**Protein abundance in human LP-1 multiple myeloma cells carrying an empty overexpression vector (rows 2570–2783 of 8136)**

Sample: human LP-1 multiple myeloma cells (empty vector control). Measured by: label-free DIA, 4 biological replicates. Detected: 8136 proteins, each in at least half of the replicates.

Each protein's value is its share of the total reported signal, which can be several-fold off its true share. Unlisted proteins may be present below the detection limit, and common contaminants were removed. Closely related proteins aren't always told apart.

2570. MOB1B | 45 ppm
2571. PLEK | 45 ppm
2572. IKZF1 | 45 ppm
2573. KTN1 | 45 ppm
2574. ELP3 | 45 ppm
2575. SLC35B2 | 45 ppm
2576. GMPPA | 45 ppm
2577. LRRC20 | 45 ppm
2578. ZNF622 | 45 ppm
2579. DESI1 | 45 ppm
2580. INTS6 | 45 ppm
2581. TTF2 | 45 ppm
2582. IVD | 45 ppm
2583. ITGB7 | 45 ppm
2584. PTCD3 | 45 ppm
2585. MTX1 | 45 ppm
2586. GABARAPL2 | 45 ppm
2587. ZC3H14 | 45 ppm
2588. SAAL1 | 45 ppm
2589. TBRG4 | 45 ppm
2590. UCHL1 | 45 ppm
2591. NT5DC1 | 45 ppm
2592. TXNRD2 | 45 ppm
2593. TIAM1 | 45 ppm
2594. GLE1 | 45 ppm
2595. NDUFS5 | 45 ppm
2596. STAM | 45 ppm
2597. CUL1 | 45 ppm
2598. CMTR1 | 45 ppm
2599. EIF2B1 | 45 ppm
2600. UTP14A | 45 ppm
2601. NOC3L | 45 ppm
2602. ZW10 | 45 ppm
2603. ASL | 45 ppm
2604. EIF2B4 | 45 ppm
2605. AURKB | 45 ppm
2606. DOCK2 | 45 ppm
2607. DUS3L | 45 ppm
2608. GAS2L3 | 45 ppm
2609. ALDH16A1 | 45 ppm
2610. APOO | 45 ppm
2611. PCYT1A | 45 ppm
2612. MRPL18 | 44 ppm
2613. ALDH6A1 | 44 ppm
2614. TMCO1 | 44 ppm
2615. UBE3A | 44 ppm
2616. TRNT1 | 44 ppm
2617. SNTB2 | 44 ppm
2618. LIMD1 | 44 ppm
2619. CLCC1 | 44 ppm
2620. COG7 | 44 ppm
2621. RCOR1 | 44 ppm
2622. DGLUCY | 44 ppm
2623. ENAH | 44 ppm
2624. AGMAT | 44 ppm
2625. MRPL43 | 44 ppm
2626. CD48 | 44 ppm
2627. PACSIN2 | 44 ppm
2628. GUK1 | 44 ppm
2629. ABLIM1 | 44 ppm
2630. NIP7 | 44 ppm
2631. MPG | 44 ppm
2632. APPL1 | 44 ppm
2633. H3-3A | 44 ppm
2634. PARP4 | 44 ppm
2635. CAB39 | 44 ppm
2636. SP100 | 44 ppm
2637. EBP | 44 ppm
2638. AP3D1 | 44 ppm
2639. LARP7 | 44 ppm
2640. PPP2R5D | 44 ppm
2641. MRPL41 | 44 ppm
2642. TMEM209 | 44 ppm
2643. OSTC | 44 ppm
2644. ETNK1 | 44 ppm
2645. PREPL | 44 ppm
2646. METTL16 | 44 ppm
2647. MT-ATP8 | 44 ppm
2648. OTULIN | 44 ppm
2649. PRKCB | 44 ppm
2650. SMAP | 44 ppm
2651. CTDP1 | 44 ppm
2652. PRRC1 | 44 ppm
2653. MORC2 | 44 ppm
2654. GNS | 44 ppm
2655. RPIA | 43 ppm
2656. DHX16 | 43 ppm
2657. MTMR11 | 43 ppm
2658. PSMG3 | 43 ppm
2659. POU2F1 | 43 ppm
2660. RPS6KA3 | 43 ppm
2661. MYO5A | 43 ppm
2662. KPNA1 | 43 ppm
2663. WDR4 | 43 ppm
2664. DHRS7 | 43 ppm
2665. SLC4A1AP | 43 ppm
2666. S100A6 | 43 ppm
2667. SELENOF | 43 ppm
2668. AMPD3 | 43 ppm
2669. IRF2 | 43 ppm
2670. MTTP | 43 ppm
2671. MRPL47 | 43 ppm
2672. RNF126 | 43 ppm
2673. UBXN6 | 43 ppm
2674. GAPVD1 | 43 ppm
2675. PSMB5 | 43 ppm
2676. NCAPD2 | 43 ppm
2677. CCDC86 | 43 ppm
2678. STK24 | 43 ppm
2679. PEF1 | 43 ppm
2680. EIPR1 | 43 ppm
2681. TXNDC9 | 43 ppm
2682. STAT6 | 43 ppm
2683. TNKS1BP1 | 43 ppm
2684. RABGAP1L | 43 ppm
2685. DLG1 | 43 ppm
2686. ATF7IP | 43 ppm
2687. RNASET2 | 43 ppm
2688. CFAP20 | 43 ppm
2689. PLS3 | 43 ppm
2690. GALE | 43 ppm
2691. PYCARD | 43 ppm
2692. ACACA | 43 ppm
2693. PPFIBP1 | 43 ppm
2694. TMED2 | 43 ppm
2695. FLOT1 | 43 ppm
2696. EPB41 | 43 ppm
2697. CUL4B | 43 ppm
2698. MRPL54 | 43 ppm
2699. CAT | 43 ppm
2700. IRGQ | 43 ppm
2701. DDX54 | 43 ppm
2702. CBL | 43 ppm
2703. SFXN2 | 43 ppm
2704. NOP16 | 42 ppm
2705. TP53RK | 42 ppm
2706. SMG8 | 42 ppm
2707. DHRS4 | 42 ppm
2708. NOSIP | 42 ppm
2709. NDUFAF4 | 42 ppm
2710. CUL3 | 42 ppm
2711. MRPL1 | 42 ppm
2712. NUMB | 42 ppm
2713. LDAH | 42 ppm
2714. KMT2A | 42 ppm
2715. THEMIS | 42 ppm
2716. NFYB | 42 ppm
2717. NDUFC2 | 42 ppm
2718. PPCS | 42 ppm
2719. ARHGAP18 | 42 ppm
2720. PC | 42 ppm
2721. XPNPEP3 | 42 ppm
2722. SPOUT1 | 42 ppm
2723. MAP3K4 | 42 ppm
2724. SARS2 | 42 ppm
2725. MALT1 | 42 ppm
2726. CMSS1 | 42 ppm
2727. SUPV3L1 | 42 ppm
2728. PTBP3 | 42 ppm
2729. POLR2J | 42 ppm
2730. HACL1 | 42 ppm
2731. AARS2 | 42 ppm
2732. EML3 | 42 ppm
2733. OSGEP | 42 ppm
2734. ELL | 42 ppm
2735. SUN2 | 42 ppm
2736. NDUFB8 | 42 ppm
2737. MBD3 | 42 ppm
2738. URB1 | 42 ppm
2739. SERGEF | 42 ppm
2740. NPC1 | 42 ppm
2741. DEF6 | 42 ppm
2742. RSRC2 | 42 ppm
2743. TYK2 | 42 ppm
2744. NAGA | 42 ppm
2745. IAH1 | 41 ppm
2746. SAMM50 | 41 ppm
2747. PIN4 | 41 ppm
2748. ABHD16A | 41 ppm
2749. ASMTL | 41 ppm
2750. WDR46 | 41 ppm
2751. SCAMP1 | 41 ppm
2752. VAV2 | 41 ppm
2753. MED1 | 41 ppm
2754. KIAA2013 | 41 ppm
2755. RBM34 | 41 ppm
2756. CKAP2 | 41 ppm
2757. PRCP | 41 ppm
2758. LYPLAL1 | 41 ppm
2759. OXSM | 41 ppm
2760. LPA | 41 ppm
2761. UTP23 | 41 ppm
2762. CTSS | 41 ppm
2763. YY1 | 41 ppm
2764. WDR26 | 41 ppm
2765. MRPL55 | 41 ppm
2766. PBRM1 | 41 ppm
2767. BROX | 41 ppm
2768. MGAT1 | 41 ppm
2769. PHF6 | 41 ppm
2770. OS9 | 41 ppm
2771. TRIP12 | 41 ppm
2772. PLCG1 | 41 ppm
2773. POLRMT | 41 ppm
2774. KANSL1 | 41 ppm
2775. ZC3HAV1L | 41 ppm
2776. SS18 | 41 ppm
2777. BCL10 | 41 ppm
2778. CNOT7 | 41 ppm
2779. NUDT19 | 41 ppm
2780. LAS1L | 41 ppm
2781. BDH2 | 41 ppm
2782. USP15 | 41 ppm
2783. RBM33 | 41 ppm